## CALM1 (EF-hand calcium-binding domain-containing protein 11), Macaca mulatta

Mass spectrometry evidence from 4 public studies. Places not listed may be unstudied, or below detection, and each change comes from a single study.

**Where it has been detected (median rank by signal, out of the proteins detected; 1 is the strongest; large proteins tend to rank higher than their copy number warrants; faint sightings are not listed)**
* hippocampus [#85 of 5800 (1 study)]
* skeletal muscle [#79 of 2000 (1 study)]
* lung [#170 of 6200 (1 study)]
* thymus [#200 of 6800 (1 study)]
* entorhinal cortex [#95 of 1300 (1 study)]
* hypothalamus [#210 of 6100 (1 study)]
* aortic arch [#200 of 4800 (1 study)]
* primary visual cortex [#100 of 1200 (1 study)]
* stomach [#240 of 6600 (1 study)]
* facial skin [#180 of 3400 (1 study)]
* thyroid gland [#270 of 5000 (1 study)]
* skin of back [#290 of 5300 (1 study)]
* dorsolateral prefrontal cortex [#130 of 1100 (1 study)]
* adrenal gland [#350 of 7100 (1 study)]
* pancreas [#380 of 5300 (1 study)]
* ovary [#360 of 4400 (1 study)]
* kidney [#460 of 5900 (1 study)]
* seminal plasma [#470 of 1600 (1 study)]
* cerebrospinal fluid [#380 of 750 (1 study)]
* cecum [#1600 of 6500 (1 study)]